Proteins of lumbar cerebrospinal fluid in wild-type domestic minipigs [1-245 of 735]

Cerebrospinal fluid was collected by lumbar puncture from fasted, anaesthetised adult wild-type minipigs, the siblings of transgenic Huntington's disease animals. It was cleared of cells by centrifugation, spiked with chicken ovalbumin and yeast alcohol dehydrogenase as reference proteins, digested, and measured by data-independent acquisition.

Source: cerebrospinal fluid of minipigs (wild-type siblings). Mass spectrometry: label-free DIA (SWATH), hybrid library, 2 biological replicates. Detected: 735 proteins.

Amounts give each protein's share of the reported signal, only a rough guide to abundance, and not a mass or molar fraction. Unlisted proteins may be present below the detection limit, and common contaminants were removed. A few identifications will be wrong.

| rank | gene | protein | amount (ppm) |
| --- | --- | --- | --- |
| 1 | ALB | Albumin | 280000 |
| 2 | TF | Serotransferrin | 140000 |
| 3 | A0A8W4FC15 | Ig-like domain-containing protein | 61000 |
| 4 | PTGDS | Prostaglandin-H2 D-isomerase | 39000 |
| 5 | APOE | Apolipoprotein E | 35000 |
| 6 | CLU | Clusterin | 29000 |
| 7 | AGT | Angiotensinogen | 26000 |
| 8 | APOA1 | Apolipoprotein A-I | 22000 |
| 9 | HPX | Hemopexin | 17000 |
| 10 | TTR | Transthyretin | 15000 |
| 11 | C3 | Complement C3 | 15000 |
| 12 | CST3 | Cystatin C | 13000 |
| 13 | A0A8W4F6P2 | Ig-like domain-containing protein | 13000 |
| 14 | A0A8W4FEL9 | Ig-like domain-containing protein | 8800 |
| 15 | C4A | Complement C4A (Rodgers blood group) | 8500 |
| 16 | A0A8W4F8U6 | Ig-like domain-containing protein | 8200 |
| 17 | F1STC5 | Ig-like domain-containing protein | 7200 |
| 18 | A2M | Alpha-2-macroglobulin | 6800 |
| 19 | HPS3 | Ceruloplasmin | 6400 |
| 20 | GC | Vitamin D-binding protein | 6400 |
| 21 | HRG | Histidine-rich glycoprotein | 6200 |
| 22 | CFH | Complement factor H | 6200 |
| 23 | CHGB | Secretogranin-1 | 5900 |
| 24 | GSN | Gelsolin | 5800 |
| 25 | LOC396685 | Serpin domain-containing protein | 5400 |
| 26 | SERPINA1 | Alpha-1-antitrypsin | 5200 |
| 27 | ITIH4 | Inter-alpha-trypsin inhibitor heavy chain 4 | 4700 |
| 28 | APOD | Apolipoprotein D | 4700 |
| 29 | IGHM | Ig mu chain C region | 4600 |
| 30 | CFB | Complement factor B | 4400 |
| 31 | LOC106504545 | Serpin domain-containing protein | 4300 |
| 32 | P01846 | Ig lambda chain C region | 4200 |
| 33 | LOC100156325 | Serpin domain-containing protein | 4100 |
| 34 | FN1 | Fibronectin | 3800 |
| 35 | AHSG | Alpha-2-HS-glycoprotein | 3600 |
| 36 | APOH | Beta-2-glycoprotein 1 | 3400 |
| 37 | A1BG | Alpha-1-B glycoprotein | 3400 |
| 38 | SGIP1 | SH3-containing GRB2-like protein 3-interacting protein 1 | 3400 |
| 39 | APLP1 | Amyloid beta like protein 1 | 2900 |
| 40 | PCSK1N | Proprotein convertase subtilisin/kexin type 1 inhibitor | 2800 |
| 41 | PLG | Plasminogen | 2800 |
| 42 | VTN | Vitronectin | 2500 |
| 43 | INHCA | Inhibitor of carbonic anhydrase | 2300 |
| 44 | ENPP2 | Autotaxin | 2100 |
| 45 | FGA | Fibrinogen alpha chain | 2000 |
| 46 | FGB | Fibrinogen beta chain | 2000 |
| 47 | CNTN1 | Contactin-1 | 1800 |
| 48 | CPE | Carboxypeptidase E | 1800 |
| 49 | F2 | Prothrombin | 1700 |
| 50 | APP | Amyloid-beta precursor protein | 1700 |
| 51 | CHGA | Chromogranin-A | 1700 |
| 52 | SAL1 | Salivary lipocalin | 1600 |
| 53 | SPP1 | Osteopontin | 1600 |
| 54 | SCRG1 | Stimulator of chondrosis 1 | 1600 |
| 55 | NRCAM | Neuronal cell adhesion molecule | 1600 |
| 56 | DKK3 | Dickkopf-related protein 3 | 1600 |
| 57 | VGF | VGF nerve growth factor inducible | 1600 |
| 58 | SCG3 | Secretogranin-3 | 1600 |
| 59 | SERPINF1 | Pigment epithelium-derived factor | 1500 |
| 60 | FGG | Fibrinogen gamma chain | 1400 |
| 61 | LOC100153899 | Serpin domain-containing protein | 1400 |
| 62 | NBL1 | Neuroblastoma suppressor of tumorigenicity 1 | 1300 |
| 63 | KLK6 | Kallikrein related peptidase 6 | 1300 |
| 64 | FBLN1 | Fibulin-1 | 1300 |
| 65 | PLTP | Phospholipid transfer protein | 1300 |
| 66 | SERPINA3-2 | Alpha-1-antichymotrypsin 2 | 1200 |
| 67 | PCOLCE | Procollagen C-endopeptidase enhancer | 1200 |
| 68 | SERPINC1 | Antithrombin-III | 1200 |
| 69 | Q69DK8 | Complement C1s subcomponent | 1200 |
| 70 | C7 | Complement component C7 | 1200 |
| 71 | IGFBP2 | Insulin-like growth factor-binding protein 2 | 1100 |
| 72 | CHL1 | Neural cell adhesion molecule L1-like protein | 1100 |
| 73 | PSAP | Prosaposin | 1100 |
| 74 | KNG1 | Thiol proteinase inhibitor | 1100 |
| 75 | PZP | Pregnancy zone protein | 1100 |
| 76 | ITIH2 | Inter-alpha-trypsin inhibitor heavy chain H2 | 1100 |
| 77 | ORM1 | Alpha-1-acid glycoprotein | 1100 |
| 78 | CFI | Complement factor I | 1100 |
| 79 | B2M | Beta-2-microglobulin | 1000 |
| 80 | BCAN | Brevican core protein | 980 |
| 81 | NPC2 | NPC intracellular cholesterol transporter 2 | 960 |
| 82 | A0A5G2QXT5 | Ig-like domain-containing protein | 960 |
| 83 | OGN | Mimecan | 870 |
| 84 | ITIH1 | Inter-alpha-trypsin inhibitor heavy chain H1 | 860 |
| 85 | CLEC3B | C-type lectin domain family 3 member B | 860 |
| 86 | RNASE1 | Ribonuclease pancreatic | 840 |
| 87 | LOC110256000 | Amine oxidase | 790 |
| 88 | RBP4 | Retinol-binding protein 4 | 760 |
| 89 | SCG5 | Neuroendocrine protein 7B2 | 750 |
| 90 | PENK | Proenkephalin-A | 740 |
| 91 | C9 | Complement component C9 | 730 |
| 92 | SERPING1 | Plasma protease C1 inhibitor | 730 |
| 93 | PAM | Peptidylglycine alpha-amidating monooxygenase | 710 |
| 94 | NPTXR | Neuronal pentraxin receptor | 700 |
| 95 | PROS1 | Vitamin K-dependent protein S | 700 |
| 96 | B4GAT1 | Beta-1,4-glucuronyltransferase 1 | 700 |
| 97 | APOC3 | Apolipoprotein C-III | 690 |
| 98 | SPARCL1 | SPARC | 640 |
| 99 | A0A8W4FJA1 | Ig-like domain-containing protein | 630 |
| 100 | WFIKKN2 | WAP, Kazal, immunoglobulin, Kunitz and NTR domain-containing protein 2 | 610 |
| 101 | LCN2 | Lipocalin 2 | 600 |
| 102 | LOC106504547 | Serpin domain-containing protein | 580 |
| 103 | NCAN | Neurocan | 560 |
| 104 | SERPINF2 | Serpin family F member 2 | 560 |
| 105 | CKM | Creatine kinase M-type | 560 |
| 106 | IGFBP7 | Insulin-like growth factor-binding protein 7 | 540 |
| 107 | CLSTN1 | Calsyntenin-1 | 530 |
| 108 | NELL2 | Protein kinase C-binding protein NELL2 | 530 |
| 109 | SERPIND1 | Heparin cofactor 2 | 510 |
| 110 | CNTN2 | Contactin-3 | 510 |
| 111 | APOA4 | Apolipoprotein A-IV | 500 |
| 112 | NPTX1 | Neuronal pentraxin 1 | 490 |
| 113 | AFM | Afamin | 480 |
| 114 | C1R | Complement C1r subcomponent | 470 |
| 115 | F9 | Coagulation factor IX | 460 |
| 116 | AFP | Alpha-fetoprotein | 460 |
| 117 | CRTAC1 | Cartilage acidic protein 1 | 450 |
| 118 | FUCA2 | Alpha-L-fucosidase | 450 |
| 119 | A0A075B7I6 | Ig-like domain-containing protein | 440 |
| 120 | AMBP | Protein AMBP | 440 |
| 121 | LUM | Lumican | 440 |
| 122 | GAPDH | Glyceraldehyde-3-phosphate dehydrogenase | 420 |
| 123 | LOC100624077 | Endogenous retrovirus group V member 2 Env polyprotein | 420 |
| 124 | ECRG4 | ECRG4 augurin | 420 |
| 125 | ATP6AP1 | ATPase H+ transporting accessory protein 1 | 420 |
| 126 | EFEMP1 | EGF-containing fibulin-like extracellular matrix protein 1 | 400 |
| 127 | SCG2 | Secretogranin-2 | 400 |
| 128 | IGFBP6 | Insulin-like growth factor-binding protein 6 | 390 |
| 129 | COL1A1 | Collagen alpha-1(I) chain preproprotein | 380 |
| 130 | COL18A1 | Collagen alpha-1(XVIII) chain | 380 |
| 131 | CD14 | Monocyte differentiation antigen CD14 | 370 |
| 132 | CACNA2D1 | Calcium voltage-gated channel auxiliary subunit alpha2delta 1 | 370 |
| 133 | F12 | Coagulation factor XII | 370 |
| 134 | CTSL | Procathepsin L | 360 |
| 135 | CSF1R | Macrophage colony-stimulating factor 1 receptor | 360 |
| 136 | IGF2 | Insulin-like growth factor 2 | 350 |
| 137 | DAG1 | Dystroglycan 1 | 340 |
| 138 | TPI1 | Triosephosphate isomerase | 330 |
| 139 | CTSB | Cathepsin B | 330 |
| 140 | PTPRZ1 | protein-tyrosine-phosphatase | 330 |
| 141 | LOC100739644 | Uncharacterized protein | 330 |
| 142 | A0A8W4FGK7 | Ig-like domain-containing protein | 320 |
| 143 | ACTB | Actin, cytoplasmic 1 | 320 |
| 144 | NEGR1 | Neuronal growth regulator 1 | 310 |
| 145 | APLP2 | Amyloid beta precursor like protein 2 | 310 |
| 146 | SEZ6L | Seizure 6-like protein | 300 |
| 147 | PKM | Pyruvate kinase | 300 |
| 148 | CFD | Complement factor D | 300 |
| 149 | MMP2 | 72 kDa type IV collagenase | 290 |
| 150 | PROC | Vitamin K-dependent protein C | 290 |
| 151 | OPCML | Opioid binding protein/cell adhesion molecule like | 280 |
| 152 | THBS4 | Thrombospondin-4 | 280 |
| 153 | FAM3C | FAM3 metabolism regulating signaling molecule C | 270 |
| 154 | LSAMP | Limbic system associated membrane protein | 270 |
| 155 | GOLM1 | Golgi membrane protein 1 | 270 |
| 156 | NTM | Neurotrimin | 270 |
| 157 | LOC396684 | Serpin domain-containing protein | 260 |
| 158 | SEMA7A | Semaphorin-7A | 260 |
| 159 | CDH2 | Cadherin-2 | 260 |
| 160 | PEBP1 | Phosphatidylethanolamine-binding protein 1 | 260 |
| 161 | SOD3 | Superoxide dismutase [Cu-Zn] | 250 |
| 162 | C6 | Complement component C6 | 250 |
| 163 | A0A5G2Q7F8 | Ig-like domain-containing protein | 250 |
| 164 | ALDOC | Fructose-bisphosphate aldolase | 250 |
| 165 | SPARC | SPARC | 240 |
| 166 | COL6A1 | Collagen alpha-1(VI) chain | 240 |
| 167 | CDH13 | Cadherin-13 | 230 |
| 168 | CPB2 | Carboxypeptidase B2 | 230 |
| 169 | EFEMP2 | EGF-containing fibulin-like extracellular matrix protein 2 | 220 |
| 170 | MDH1 | Malate dehydrogenase, cytoplasmic | 220 |
| 171 | OLFML3 | Olfactomedin like 3 | 220 |
| 172 | CPHL1 | Ceruloplasmin | 220 |
| 173 | NCAM2 | Neural cell adhesion molecule 2 | 220 |
| 174 | GPR37 | G protein-coupled receptor 37 | 220 |
| 175 | OMG | Oligodendrocyte-myelin glycoprotein | 210 |
| 176 | FBLN5 | Fibulin-5 | 210 |
| 177 | C3H16orf89 | Chromosome 3 C16orf89 homolog | 210 |
| 178 | QSOX1 | Sulfhydryl oxidase | 210 |
| 179 | FSTL1 | Follistatin-related protein 1 | 200 |
| 180 | COL1A2 | Collagen type I alpha 2 chain | 200 |
| 181 | A0A286ZUL8 | Ig-like domain-containing protein | 200 |
| 182 | F1STC3 | Ig-like domain-containing protein | 200 |
| 183 | ENO3 | Beta-enolase | 200 |
| 184 | PON1 | Paraoxonase | 190 |
| 185 | NFASC | Neurofascin | 190 |
| 186 | LOC100523213 | Ig-like domain-containing protein | 180 |
| 187 | CD59 | CD59 glycoprotein | 180 |
| 188 | I3L6U3 | Uncharacterized protein | 180 |
| 189 | RNASE4 | Ribonuclease 4 | 170 |
| 190 | FLII | Protein flightless-1 homolog | 170 |
| 191 | ECM1 | Extracellular matrix protein 1 | 170 |
| 192 | HSPG2 | Basement membrane-specific heparan sulfate proteoglycan core protein | 170 |
| 193 | CADM4 | Cell adhesion molecule 4 | 170 |
| 194 | CSPG5 | Chondroitin sulfate proteoglycan 5 | 170 |
| 195 | PRDX2 | Peroxiredoxin-2 | 170 |
| 196 | LGALS1 | Galectin 1 | 170 |
| 197 | RELN | Reelin | 160 |
| 198 | JCHAIN | Joining chain of multimeric IgA and IgM | 160 |
| 199 | GFAP | Glial fibrillary acidic protein | 150 |
| 200 | SDF4 | 45 kDa calcium-binding protein | 150 |
| 201 | MAN2B1 | Alpha-mannosidase | 140 |
| 202 | THY1 | Thy-1 membrane glycoprotein | 140 |
| 203 | KIAA1549L | KIAA1549 like | 140 |
| 204 | KDM1A | Lysine-specific histone demethylase | 140 |
| 205 | ENO1 | phosphopyruvate hydratase | 140 |
| 206 | ApoN | Apolipoprotein F | 130 |
| 207 | NUCB1 | Nucleobindin-1 | 130 |
| 208 | SEZ6 | Seizure related 6 homolog | 130 |
| 209 | FETUB | Fetuin B | 130 |
| 210 | F10 | Coagulation factor X | 130 |
| 211 | LTF | Lactotransferrin | 120 |
| 212 | NEO1 | Neogenin | 120 |
| 213 | Serpina6 | Corticosteroid-binding globulin | 120 |
| 214 | LGMN | Legumain | 120 |
| 215 | FBLN2 | Fibulin-2 | 120 |
| 216 | CD5L | CD5 molecule like | 120 |
| 217 | IGSF8 | Immunoglobulin superfamily member 8 | 120 |
| 218 | PGK1 | Phosphoglycerate kinase 1 | 120 |
| 219 | TIMP1 | Metalloproteinase inhibitor 1 | 120 |
| 220 | KLKB1 | Kallikrein B1 | 120 |
| 221 | ITIH5 | Inter-alpha-trypsin inhibitor heavy chain 5 | 120 |
| 222 | MRC2 | C-type mannose receptor 2 | 120 |
| 223 | SPON1 | Spondin-1 | 110 |
| 224 | RNASET2 | Ribonuclease T2 | 110 |
| 225 | LDHB | L-lactate dehydrogenase B chain | 110 |
| 226 | LDHA | L-lactate dehydrogenase A chain | 110 |
| 227 | C8A | Complement C8 alpha chain | 110 |
| 228 | NID2 | Nidogen-2 | 110 |
| 229 | AEBP1 | Adipocyte enhancer-binding protein 1 | 110 |
| 230 | IGFBP4 | Insulin-like growth factor-binding protein 4 | 110 |
| 231 | DBI | Acyl-CoA-binding protein | 110 |
| 232 | LFNG | Beta-1,3-N-acetylglucosaminyltransferase | 110 |
| 233 | TIMP2 | Metalloproteinase inhibitor 2 | 110 |
| 234 | PRNP | Major prion protein | 110 |
| 235 | TGFBR3 | Transforming growth factor beta receptor type 3 | 110 |
| 236 | PLXNB2 | Plexin B2 | 110 |
| 237 | CCN3 | CCN family member 3 | 110 |
| 238 | GOT1 | Aspartate aminotransferase, cytoplasmic | 110 |
| 239 | A0A287AKW2 | Ig-like domain-containing protein | 100 |
| 240 | NID1 | Nidogen 1 | 100 |
| 241 | MGP | Matrix Gla protein | 100 |
| 242 | C1QC | Complement C1q C chain | 99 |
| 243 | ITIH3 | Inter-alpha-trypsin inhibitor heavy chain H3 | 97 |
| 244 | BTD | Biotinidase | 97 |
| 245 | A0A287AE51 | Ig-like domain-containing protein | 96 |

Plasma-derived proteins lead the list, including albumin, transferrin, immunoglobulins and complement factors. Brain- and choroid plexus-derived CSF proteins such as prostaglandin D synthase (PTGDS), cystatin C, transthyretin, apolipoprotein E, secretogranin-1 and APLP1 are also prominent. Hemoglobin chains point to some blood from the puncture, and low-ranked identifications deserve caution because matching a low-complexity fluid against a large brain library can produce false matches.